## Mitochondria from wild-type baker's yeast shifted to 37 °C versus grown at 23 °C (1 to 377 of 755)

Mitochondria were isolated from wild-type Saccharomyces cerevisiae (YPH499) grown at 23 °C or shifted to the elevated temperature of 37 °C. In this study 37 °C serves as the restrictive condition under which defects of Sam37 mutants show up. The comparison here shows what temperature alone does to the mitochondrial preparation.

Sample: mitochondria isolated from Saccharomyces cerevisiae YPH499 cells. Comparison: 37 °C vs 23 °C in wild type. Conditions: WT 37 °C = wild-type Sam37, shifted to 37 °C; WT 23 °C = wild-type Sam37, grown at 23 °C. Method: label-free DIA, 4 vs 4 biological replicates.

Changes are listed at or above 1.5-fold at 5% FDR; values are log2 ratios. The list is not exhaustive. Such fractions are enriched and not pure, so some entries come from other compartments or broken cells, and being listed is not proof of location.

Of 2854 proteins compared, 394 were higher and 361 lower in “WT 37 °C” than in “WT 23 °C”.

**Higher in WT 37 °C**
Symbol,Protein,Log2 fold change,Same direction in
TPO2,Polyamine transporter 2,+3.4,4/4
HSP82,ATP-dependent molecular chaperone HSP82,+3.1,4/4
YRO2,Protein YRO2,+2.9,4/4
GPG1,Heterotrimeric G protein gamma subunit GPG1,+2.8,4/4
GPM2,Phosphoglycerate mutase 2,+2.6,4/4
YJR096W,Uncharacterized oxidoreductase YJR096W,+2.5,4/4
UTH1,Probable secreted beta-glucosidase UTH1,+2.4,4/4
TFS1,Carboxypeptidase Y inhibitor,+2.2,4/4
TY1B-BR/TY1B-GR3/TY1B-PL,Transposon Ty1-BR Gag-Pol polyprotein,+2.1,4/4
DAP1,Damage response protein 1,+2.0,4/4
HSP26,Heat shock protein 26,+1.9,4/4
DOG2,2-deoxyglucose-6-phosphate phosphatase 2,+1.9,4/4
YCR051W,Ankyrin repeat-containing protein YCR051W,+1.8,4/4
OGG1,N-glycosylase/DNA lyase,+1.8,4/4
YPL067C,Uncharacterized protein YPL067C,+1.8,4/4
YRF1-1,Helicase encoded by the Y' element of subtelomeric regions,+1.8,3/3
CAF20,Cap-associated protein CAF20,+1.8,4/4
BIT2,Probable target of rapamycin complex 2 subunit BIT2,+1.8,4/4
PER33,Pore and endoplasmic reticulum protein of 33 kDa,+1.7,4/4
PPT2,Mitochondrial holo-[acyl-carrier-protein] synthase,+1.7,4/4
HSC82/HSP82,ATP-dependent molecular chaperone HSC82,+1.7,4/4
HSP104,Heat shock protein 104,+1.7,4/4
RBL2,Tubulin-specific chaperone A,+1.7,4/4
SOL4,6-phosphogluconolactonase 4,+1.6,4/4
YPK2,Serine/threonine-protein kinase YPK2/YKR2,+1.6,4/4
SIM1,Probable secreted beta-glucosidase SIM1,+1.6,4/4
TDH1,Glyceraldehyde-3-phosphate dehydrogenase 1,+1.6,4/4
CPR6,Peptidyl-prolyl cis-trans isomerase CPR6,+1.6,4/4
STI1,Heat shock protein STI1,+1.6,4/4
GCN20,Protein GCN20,+1.6,4/4
SOL2,6-phosphogluconolactonase-like protein 2,+1.6,4/4
YPI1,Type 1 phosphatases regulator YPI1,+1.6,4/4
MCM1,Pheromone receptor transcription factor,+1.6,4/4
AHA1,Hsp90 co-chaperone AHA1,+1.6,4/4
GSY2,Glycogen [starch] synthase isoform 2,+1.6,4/4
AIM2,Protein AIM2,+1.6,4/4
SAP1,Protein SAP1,+1.5,4/4
PGM2,Phosphoglucomutase 2,+1.5,4/4
HBT1,Protein HBT1,+1.5,4/4
GRE3,NADPH-dependent aldose reductase GRE3,+1.4,4/4
JSN1,Protein JSN1,+1.4,4/4
YBL036C,Pyridoxal phosphate homeostasis protein,+1.4,4/4
TWF1,Twinfilin-1,+1.4,4/4
HSP12,12 kDa heat shock protein,+1.4,4/4
OYE2,NADPH dehydrogenase 2,+1.4,4/4
SVL3,Styryl dye vacuolar localization protein 3,+1.4,4/4
RBG1,Ribosome-interacting GTPase 1,+1.4,4/4
TSL1,Trehalose synthase complex regulatory subunit TSL1,+1.4,4/4
SCS22,Vesicle-associated membrane protein-associated protein SCS22,+1.4,3/3
UBP9,Ubiquitin carboxyl-terminal hydrolase 9,+1.4,4/4
HSP78,"Heat shock protein 78, mitochondrial",+1.4,4/4
RRT8,Outer spore wall protein RRT8,+1.4,4/4
SMT3,Ubiquitin-like protein SMT3,+1.4,4/4
IVY1,Protein IVY1,+1.3,4/4
GRX1,Glutaredoxin-1,+1.3,4/4
GPD1,Glycerol-3-phosphate dehydrogenase [NAD(+)] 1,+1.3,4/4
BOI2,BEM1-interacting protein 2,+1.3,4/4
TPS1,"Alpha,alpha-trehalose-phosphate synthase [UDP-forming] 56 kDa subunit",+1.3,4/4
IGD1,Inhibitor of glycogen debranching 1,+1.3,4/4
ADR1,Regulatory protein ADR1,+1.3,4/4
SML1,Ribonucleotide reductase inhibitor protein SML1,+1.3,4/4
DIP2,U3 small nucleolar RNA-associated protein 12,+1.3,4/4
YMR074C,Uncharacterized protein YMR074C,+1.3,4/4
SSE2,Heat shock protein homolog SSE2,+1.3,4/4
TPT1,tRNA 2'-phosphotransferase,+1.3,4/4
LIP1,Ceramide synthase subunit LIP1,+1.3,4/4
MBR1,Mitochondrial biogenesis regulation protein 1,+1.3,4/4
SSA1/SSA2,Heat shock protein SSA1,+1.2,4/4
PNC1,Nicotinamidase,+1.2,4/4
YOR097C,Uncharacterized protein YOR097C,+1.2,4/4
YNL194C,Uncharacterized plasma membrane protein YNL194C,+1.2,4/4
TY2B-DR2/TY2B-F/TY2B-GR2/…,Transposon Ty2-DR2 Gag-Pol polyprotein,+1.2,4/4
REE1,Regulation of enolase protein 1,+1.2,4/4
KAP104,Importin subunit beta-2,+1.2,4/4
TMA19,Translationally-controlled tumor protein homolog,+1.2,4/4
BRO1,Vacuolar-sorting protein BRO1,+1.2,4/4
YJL068C,S-formylglutathione hydrolase,+1.2,4/4
MBF1,Multiprotein-bridging factor 1,+1.2,4/4
SRP14,Signal recognition particle subunit SRP14,+1.2,4/4
YNR034W-A,Uncharacterized protein YNR034W-A,+1.2,4/4
FMN1,Riboflavin kinase,+1.2,4/4
YDL177C,IMPACT family member YDL177C,+1.2,4/4
TSA1,Peroxiredoxin TSA1,+1.1,4/4
AIP1,Actin-interacting protein 1,+1.1,4/4
MMF1,"Protein MMF1, mitochondrial",+1.1,4/4
YAR1,Ankyrin repeat-containing protein YAR1,+1.1,4/4
SNC1,Synaptobrevin homolog 1,+1.1,4/4
GLK1,Glucokinase-1,+1.1,4/4
ATG39,Autophagy-related protein 39,+1.1,4/4
PPH21/PPH22,Serine/threonine-protein phosphatase PP2A-1 catalytic subunit,+1.1,4/4
CRM1,Exportin-1,+1.1,4/4
IML2,Inclusion body clearance protein IML2,+1.1,4/4
YOR131C,Uncharacterized hydrolase YOR131C,+1.1,4/4
HSP31,Glutathione-independent glyoxalase HSP31,+1.1,4/4
VHS3,Phosphopantothenoylcysteine decarboxylase subunit VHS3,+1.1,4/4
SCD6,Protein SCD6,+1.1,4/4
ENO1,Enolase 1,+1.1,4/4
HSP10,"10 kDa heat shock protein, mitochondrial",+1.1,4/4
EXO70,Exocyst complex component EXO70,+1.1,4/4
YDL124W,NADPH-dependent alpha-keto amide reductase,+1.1,4/4
DCS1,m7GpppX diphosphatase,+1.1,4/4
VPS72,Vacuolar protein sorting-associated protein 72,+1.0,4/4
TMA46,Translation machinery-associated protein 46,+1.0,4/4
ARG4,Argininosuccinate lyase,+1.0,4/4
ATH1,Periplasmic acid trehalase ATH1,+1.0,4/4
SGT2,Small glutamine-rich tetratricopeptide repeat-containing protein 2,+1.0,4/4
SSE1,Heat shock protein homolog SSE1,+1.0,4/4
YGL242C,Ankyrin repeat-containing protein YGL242C,+1.0,4/4
HEK2,Heterogeneous nuclear rnp K-like protein 2,+1.0,4/4
TAM41,"Phosphatidate cytidylyltransferase, mitochondrial",+1.0,4/4
YPL245W,Uncharacterized protein YPL245W,+1.0,4/4
COX2,Cytochrome c oxidase subunit 2,+1.0,4/4
MPM1,Mitochondrial peculiar membrane protein 1,+1.0,4/4
TDA3,Putative oxidoreductase TDA3,+1.0,4/4
VHS2,Protein VHS2,+1.0,4/4
BDH1,"(R,R)-butanediol dehydrogenase",+1.0,4/4
YGR237C,Uncharacterized protein YGR237C,+1.0,4/4
PSP2,Protein PSP2,+1.0,4/4
CUE5,Ubiquitin-binding protein CUE5,+1.0,4/4
TPS2,Trehalose-phosphatase,+1.0,4/4
DPH5,Diphthine methyl ester synthase,+1.0,4/4
SAM4,Homocysteine S-methyltransferase 2,+1.0,4/4
SUR1,Mannosyl phosphorylinositol ceramide synthase SUR1,+1.0,4/4
LCL2,Long chronological lifespan protein 2,+1.0,4/4
DAK1,Dihydroxyacetone kinase 1,+1.0,4/4
ARC35,Actin-related protein 2/3 complex subunit 2,+1.0,4/4
YMR226C,NADP-dependent 3-hydroxy acid dehydrogenase,+1.0,4/4
SMM1,tRNA-dihydrouridine(20) synthase [NAD(P)+],+1.0,4/4
SOD1,Superoxide dismutase [Cu-Zn],+1.0,4/4
ADE17,Bifunctional purine biosynthesis protein ADE17,+1.0,4/4
SAT4,Serine/threonine-protein kinase HAL4/SAT4,+1.0,4/4
PST1,Cell wall mannoprotein PST1,+1.0,4/4
WWM1,WW domain-containing protein WWM1,+1.0,4/4
CDC37,Hsp90 co-chaperone Cdc37,+1.0,4/4
PRM8,Pheromone-regulated membrane protein 8,+1.0,4/4
TPO1,Polyamine transporter 1,+1.0,4/4
ISF1,Increasing suppression factor 1,+1.0,4/4
GET3,ATPase GET3,+1.0,4/4
PAN5,2-dehydropantoate 2-reductase,+1.0,4/4
MAP1,Methionine aminopeptidase 1,+1.0,4/4
FBP1,"Fructose-1,6-bisphosphatase",+1.0,4/4
PLB1,Lysophospholipase 1,+1.0,4/4
YDJ1,Mitochondrial protein import protein MAS5,+1.0,4/4
FUR1,Uracil phosphoribosyltransferase,+1.0,4/4
PDR15,ATP-dependent permease PDR15,+1.0,4/4
KAR2,Endoplasmic reticulum chaperone BiP,+0.9,4/4
STE20,Serine/threonine-protein kinase STE20,+0.9,4/4
MIT1,Transcriptional regulator MIT1,+0.9,4/4
YLR407W,Uncharacterized protein YLR407W,+0.9,4/4
CAB4,Phosphopantetheine adenylyltransferase,+0.9,4/4
SEC1,Protein transport protein SEC1,+0.9,4/4
ADO1,Adenosine kinase,+0.9,4/4
CHA1,Catabolic L-serine/threonine dehydratase,+0.9,4/4
VPS24,Vacuolar protein-sorting-associated protein 24,+0.9,4/4
RPS21A,Small ribosomal subunit protein eS21A,+0.9,4/4
UFD2,E4 ubiquitin-protein ligase UFD2,+0.9,4/4
GPC1,Glycerophosphocholine acyltransferase 1,+0.9,4/4
TRM112,Multifunctional methyltransferase subunit TRM112,+0.9,4/4
YGL108C,Uncharacterized protein YGL108C,+0.9,4/4
VPS21,Vacuolar protein sorting-associated protein 21,+0.9,4/4
HAL5,Serine/threonine-protein kinase HAL5,+0.9,4/4
RGI1,Respiratory growth induced protein 1,+0.9,4/4
IRC20,Uncharacterized ATP-dependent helicase IRC20,+0.9,3/3
DRS2,Phospholipid-transporting ATPase DRS2,+0.9,4/4
DIA1,Protein DIA1,+0.9,4/4
YMR087W,Probable ADP-ribose 1''-phosphate phosphatase YML087W,+0.9,4/4
PAR32,Protein PAR32,+0.9,4/4
HOM6,Homoserine dehydrogenase,+0.9,4/4
DUS1,tRNA-dihydrouridine(16/17) synthase [NAD(P)(+)],+0.9,4/4
SRO7,Lethal(2) giant larvae protein homolog SRO7,+0.9,4/4
SFT1,Protein transport protein SFT1,+0.9,4/4
PRE1,Proteasome subunit beta type-4,+0.9,4/4
DCP2,m7GpppN-mRNA hydrolase,+0.9,4/4
CYC7,Cytochrome c isoform 2,+0.9,4/4
YDR018C,Uncharacterized acyltransferase YDR018C,+0.9,4/4
ADH1,Alcohol dehydrogenase 1,+0.9,4/4
NTH1,Cytosolic neutral trehalase,+0.9,4/4
ENO2,Enolase 2,+0.9,4/4

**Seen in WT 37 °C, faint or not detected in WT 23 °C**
Gene name,Name,Replicates detected
HSP30,30 kDa heat shock protein,4/4
RSB1,Sphingoid long-chain base transporter RSB1,4/4
YHR112C,Uncharacterized trans-sulfuration enzyme YHR112C,4/4
GAD1,Glutamate decarboxylase,4/4
SNO4/HSP33/HSP32,Probable glutathione-independent glyoxalase SNO4,4/4
SGN1,RNA-binding protein SGN1,4/4
YLR179C,Uncharacterized protein YLR179C,4/4
YGR017W,Uncharacterized protein YGR017W,4/4
CKS1,Cyclin-dependent kinases regulatory subunit,4/4
DBP1,ATP-dependent RNA helicase DBP1,4/4
SNX41,Sorting nexin-41,4/4
YIR035C,Uncharacterized oxidoreductase YIR035C,4/4
YEL1,Guanine-nucleotide exchange factor YEL1,4/4
NCA3,"Beta-glucosidase-like protein NCA3, mitochondrial",4/4
GMH1,Protein GMH1,4/4
ALK1,Serine/threonine-protein kinase Haspin homolog ALK1,4/4
CMP2,Serine/threonine-protein phosphatase 2B catalytic subunit A2,4/4

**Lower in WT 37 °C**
Symbol,Name,Log2 fold change,Same direction in
STL1,Sugar transporter STL1,-3.3,4/4
POR2,Non-selective voltage-gated ion channel 2,-3.1,4/4
HXT2,High-affinity glucose transporter HXT2,-3.0,3/3
UPS3,"Protein UPS3, mitochondrial",-2.8,3/3
TSC10,3-ketodihydrosphingosine reductase TSC10,-2.7,4/4
SHH4,Mitochondrial inner membrane protein SHH4,-2.5,3/3
STE2,Pheromone alpha factor receptor,-2.4,3/3
MCR1,NADH-cytochrome b5 reductase 2,-2.3,4/4
YJL133C-A,Uncharacterized protein YJL133C-A,-2.3,4/4
AQY3,Aquaglycerol porin AQY3,-2.2,4/4
FMP23,"Protein FMP23, mitochondrial",-2.2,4/4
PUF4,Pumilio homology domain family member 4,-2.1,4/4
POX1,Acyl-coenzyme A oxidase,-2.0,4/4
PET20,"Protein PET20, mitochondrial",-2.0,4/4
PXA1,Peroxisomal long-chain fatty acid import protein 2,-1.9,4/4
BOL1,BolA-like protein 1,-1.9,4/4
AI4,Intron-encoded DNA endonuclease aI4,-1.9,4/4
HEM1,"5-aminolevulinate synthase, mitochondrial",-1.8,4/4
OAC1,Mitochondrial oxaloacetate transport protein,-1.8,4/4
ISU2,"Iron sulfur cluster assembly protein 2, mitochondrial",-1.8,4/4
PXA2,Peroxisomal long-chain fatty acid import protein 1,-1.8,2/2
ACO2,"Homocitrate dehydratase, mitochondrial",-1.8,4/4
HXT7,High-affinity hexose transporter HXT7,-1.7,4/4
SPO14,Phospholipase D1,-1.7,4/4
GEP5,"Genetic interactor of prohibitin 5, mitochondrial",-1.7,4/4
PRD1,Saccharolysin,-1.7,4/4
PFA3,Palmitoyltransferase PFA3,-1.7,3/3
BIO2,"Biotin synthase, mitochondrial",-1.6,4/4
FAA3,Long-chain-fatty-acid--CoA ligase 3,-1.6,4/4
SPO71,Prospore membrane adapter protein SPO71,-1.6,4/4
PAD1,"Flavin prenyltransferase PAD1, mitochondrial",-1.6,4/4
MKC7,Aspartic proteinase MKC7,-1.6,4/4
ATO3,Ammonia transport outward protein 3,-1.6,4/4
AXL1,Putative protease AXL1,-1.6,4/4
BI2,Cytochrome b mRNA maturase bI2,-1.5,4/4
YPL107W,"UPF0651 protein YPL107W, mitochondrial",-1.5,4/4
TOS7,Uncharacterized membrane protein TOS7,-1.5,4/4
CSR2,Transcription factor CSR2,-1.5,4/4
PCS60,Oxalate--CoA ligase,-1.5,4/4
FET3,Iron transport multicopper oxidase FET3,-1.5,4/4
LEU1,3-isopropylmalate dehydratase,-1.5,4/4
TAT1,Valine/tyrosine/tryptophan amino-acid permease 1,-1.5,4/4
CTP1,Tricarboxylate transport protein,-1.5,4/4
UTR2,Congo red hypersensitive protein 2,-1.5,4/4
ERG1,Squalene epoxidase ERG1,-1.4,4/4
PUS9,"tRNA pseudouridine(32) synthase, mitochondrial",-1.4,4/4
SPS19,"Peroxisomal 2,4-dienoyl-CoA reductase SPS19 [(3E)-enoyl-CoA-producing]",-1.4,4/4
PET130,Protein PET130,-1.4,4/4
ZTA1,Probable quinone oxidoreductase,-1.4,4/4
EIS1,Eisosome protein 1,-1.4,4/4
MRX8,MIOREX complex component 8,-1.4,4/4
BAT1,"Branched-chain-amino-acid aminotransferase, mitochondrial",-1.4,4/4
APJ1,J domain-containing protein APJ1,-1.4,3/3
INO1,Inositol-3-phosphate synthase,-1.4,3/3
LEU2,3-isopropylmalate dehydrogenase,-1.4,4/4
MRX6,MIOREX complex component 6,-1.4,4/4
STE13,Dipeptidyl aminopeptidase A,-1.4,4/4
RSN1,Uncharacterized protein RSN1,-1.4,4/4
YBR230W-A,Uncharacterized protein YBR230W-A,-1.3,4/4
ENV9,Probable oxidoreductase ENV9,-1.3,4/4
ICP55,Intermediate cleaving peptidase 55,-1.3,4/4
NHP2,H/ACA ribonucleoprotein complex subunit NHP2,-1.3,4/4
TAZ1,Tafazzin,-1.3,4/4
ALD5,"Aldehyde dehydrogenase 5, mitochondrial",-1.3,4/4
GAR1,H/ACA ribonucleoprotein complex subunit GAR1,-1.3,4/4
OCT1,Mitochondrial intermediate peptidase,-1.3,4/4
ILV3,"Dihydroxy-acid dehydratase, mitochondrial",-1.3,4/4
AIM33,Uncharacterized oxidoreductase AIM33,-1.3,4/4
SKN1,Beta-glucan synthesis-associated protein SKN1,-1.3,4/4
PUS2,tRNA pseudouridine(27/28) synthase,-1.3,4/4
YGR130C,Uncharacterized protein YGR130C,-1.3,4/4
MGM101,Mitochondrial genome maintenance protein MGM101,-1.3,4/4
PCT1,Choline-phosphate cytidylyltransferase,-1.3,3/3
MTG1,Mitochondrial GTPase 1,-1.2,4/4
SFH5,Phosphatidylinositol transfer protein SFH5,-1.2,4/4
LSP1,Sphingolipid long chain base-responsive protein LSP1,-1.2,4/4
PTC6,"[Pyruvate dehydrogenase [acetyl-transferring]]-phosphatase 2, mitochondrial",-1.2,4/4
AIM34,"Altered inheritance of mitochondria protein 34, mitochondrial",-1.2,4/4
MTO1,Mitochondrial translation optimization protein 1,-1.2,4/4
PEP4,Saccharopepsin,-1.2,4/4
DLD1,"D-lactate dehydrogenase [cytochrome] 1, mitochondrial",-1.2,4/4
CDC50,Phospholipid-transporting ATPase accessory subunit CDC50,-1.2,4/4
DBP3,ATP-dependent RNA helicase DBP3,-1.2,4/4
JEN1,Carboxylic acid transporter protein homolog,-1.2,4/4
AAT1,"Aspartate aminotransferase, mitochondrial",-1.2,4/4
ODC1,Mitochondrial 2-oxodicarboxylate carrier 1,-1.2,4/4
SEN54,tRNA-splicing endonuclease subunit SEN54,-1.2,4/4
RGD1,RHO GTPase-activating protein RGD1,-1.2,4/4
MSH1,"DNA mismatch repair protein MSH1, mitochondrial",-1.2,4/4
APE3,Aminopeptidase Y,-1.1,4/4
FAA2,Long-chain-fatty-acid--CoA ligase 2,-1.1,4/4
AI1,Putative COX1/OXI3 intron 1 protein,-1.1,4/4
ATO2,Ammonia transport outward protein 2,-1.1,4/4
CYT2,Holocytochrome-c1 synthase,-1.1,4/4
ART10,Arrestin-related trafficking adapter 10,-1.1,4/4
CBF5,H/ACA ribonucleoprotein complex subunit CBF5,-1.1,4/4
AGX1,Alanine--glyoxylate aminotransferase 1,-1.1,4/4
SSF1,Ribosome biogenesis protein SSF1,-1.1,4/4
LEU4,2-isopropylmalate synthase,-1.1,4/4
CMC4,"Cx9C motif-containing protein 4, mitochondrial",-1.1,4/4
PUT4,Proline-specific permease,-1.1,2/2
BRX1,Ribosome biogenesis protein BRX1,-1.1,4/4
LAP3,"Cysteine proteinase 1, mitochondrial",-1.1,4/4
CMC1,COX assembly mitochondrial protein,-1.1,4/4
MTC2,Maintenance of telomere capping protein 2,-1.1,4/4
NTA1,Protein N-terminal amidase,-1.1,4/4
FRE7,Ferric/cupric reductase transmembrane component 7,-1.1,4/4
YDR387C,Probable metabolite transport protein YDR387C,-1.1,3/3
VPS62,Vacuolar protein sorting-associated protein 62,-1.1,4/4
PIL1,Sphingolipid long chain base-responsive protein PIL1,-1.1,4/4
PTC5,"[Pyruvate dehydrogenase [acetyl-transferring]]-phosphatase 1, mitochondrial",-1.1,4/4
PSD1,"Phosphatidylserine decarboxylase proenzyme 1, mitochondrial",-1.1,4/4
TYW1,S-adenosyl-L-methionine-dependent tRNA 4-demethylwyosine synthase,-1.1,4/4
MSS116,"ATP-dependent RNA helicase MSS116, mitochondrial",-1.1,4/4
FYV4,Small ribosomal subunit protein mS41,-1.1,4/4
MID1,Stretch-activated cation channel MID1,-1.1,4/4
MTG2,"GTPase MTG2, mitochondrial",-1.1,4/4
SEI1,Seipin,-1.1,3/3
RSM18,Small ribosomal subunit protein bS18m,-1.1,4/4
EMP65,Endoplasmic reticulum membrane protein 65,-1.1,4/4
BAP2,Leu/Val/Ile amino-acid permease,-1.0,4/4
AI2,Putative COX1/OXI3 intron 2 protein,-1.0,4/4
MRPS16,Small ribosomal subunit protein bS16m,-1.0,4/4
HMI1,"ATP-dependent DNA helicase HMI1, mitochondrial",-1.0,4/4
AAT2,"Aspartate aminotransferase, cytoplasmic",-1.0,4/4
MDM35,Mitochondrial distribution and morphology protein 35,-1.0,4/4
SEN2,tRNA-splicing endonuclease subunit SEN2,-1.0,4/4
RSM22,"Ribosome assembly protein RSM22, mitochondrial",-1.0,4/4
MRPS5,Small ribosomal subunit protein uS5m,-1.0,4/4
AIM41,"Altered inheritance of mitochondria protein 41, mitochondrial",-1.0,4/4
CSA1,CDC5 pindle pole body anchor protein 1,-1.0,4/4
RAS1,Ras-like protein 1,-1.0,4/4
UBC6,Ubiquitin-conjugating enzyme E2 6,-1.0,4/4
CRC1,Mitochondrial carnitine carrier,-1.0,4/4
MME1,Mitochondrial magnesium exporter 1,-1.0,4/4
RPS29B,Small ribosomal subunit protein uS14B,-1.0,4/4
SWS2,Small ribosomal subunit protein uS13m,-1.0,4/4
SNL1,HSP70 co-chaperone SNL1,-1.0,4/4
AVT1,Vacuolar amino acid transporter 1,-1.0,4/4
YIL077C,PUP1 protein homolog,-1.0,4/4
CHO1,CDP-diacylglycerol--serine O-phosphatidyltransferase,-1.0,4/4
STE23,A-factor-processing enzyme,-1.0,4/4
EHD3,Small ribosomal subunit protein mS47,-1.0,4/4
GLE1,mRNA export factor GLE1,-1.0,4/4
NGL1,RNA exonuclease NGL1,-1.0,4/4
MRPS18,Small ribosomal subunit protein uS11m,-1.0,4/4
UBP7,Ubiquitin carboxyl-terminal hydrolase 7,-1.0,4/4
FYV8,Protein FYV8,-1.0,4/4
BCS1,Mitochondrial chaperone BCS1,-1.0,4/4
MRP10,Small ribosomal subunit protein mS37,-1.0,4/4
RSM7,Small ribosomal subunit protein uS7m,-1.0,4/4
ILV5,"Ketol-acid reductoisomerase, mitochondrial",-1.0,4/4
MDH3,"Malate dehydrogenase, peroxisomal",-1.0,4/4
COQ5,"2-methoxy-6-polyprenyl-1,4-benzoquinol methylase, mitochondrial",-1.0,4/4
YBR255C-A,Uncharacterized protein YBR255C-A,-1.0,4/4
POT1,"3-ketoacyl-CoA thiolase, peroxisomal",-1.0,4/4
PMA2,Plasma membrane ATPase 2,-1.0,4/4
BOL3,BolA-like protein 3,-1.0,4/4
RSM27,Small ribosomal subunit protein mS33,-1.0,4/4
NIS1,Protein NIS1,-1.0,4/4
SEN34,tRNA-splicing endonuclease subunit SEN34,-0.9,4/4
VTC1,Vacuolar transporter chaperone complex subunit 1,-0.9,4/4
RRG1,"Required for respiratory growth protein 1, mitochondrial",-0.9,4/4
YPL077C,Uncharacterized protein YPL077C,-0.9,4/4
AMS1,Alpha-mannosidase,-0.9,4/4
NOP10,H/ACA ribonucleoprotein complex subunit NOP10,-0.9,4/4
COQ3,"Ubiquinone biosynthesis O-methyltransferase, mitochondrial",-0.9,4/4
VBA4,Vacuolar basic amino acid transporter 4,-0.9,4/4
RSM23,Small ribosomal subunit protein mS29,-0.9,4/4
PET123,Small ribosomal subunit protein mS26,-0.9,4/4
ERG6,Sterol 24-C-methyltransferase ERG6,-0.9,4/4
MRPS8,Small ribosomal subunit protein uS8m,-0.9,4/4
PET494,COX3 mRNA-specific translational activator PET494,-0.9,4/4
IBA57,"Iron-sulfur cluster assembly factor IBA57, mitochondrial",-0.9,4/4
ADH4,Alcohol dehydrogenase 4,-0.9,4/4
SIP3,Membrane-anchored lipid-binding protein SIP3,-0.9,4/4
DAP2,Dipeptidyl aminopeptidase B,-0.9,4/4
MRPS17,Small ribosomal subunit protein uS17m,-0.9,4/4
MRPS9,Small ribosomal subunit protein uS9m,-0.9,4/4

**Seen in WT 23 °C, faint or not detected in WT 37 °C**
Gene,Name,Replicates detected
PEX32,Peroxisomal membrane protein PEX32,4/4
TRM2,tRNA (uracil(54)-C(5))-methyltransferase,4/4
PEX28,Peroxisomal membrane protein PEX28,4/4

Classic heat shock proteins and co-chaperones rise at 37 °C, including HSP82, HSC82, HSP104, HSP26, STI1 and CPR6, and HSP30 is detected only at 37 °C. Reduced proteins include the hexose transporters HXT2 and HXT7, the glycerol symporter STL1 and peroxisomal fatty-acid import proteins PXA1 and PXA2. Cytosolic proteins as a whole shift upward and mitochondrial proteins shift downward, so part of the difference may come from the purity of the mitochondrial fraction rather than from cellular protein levels.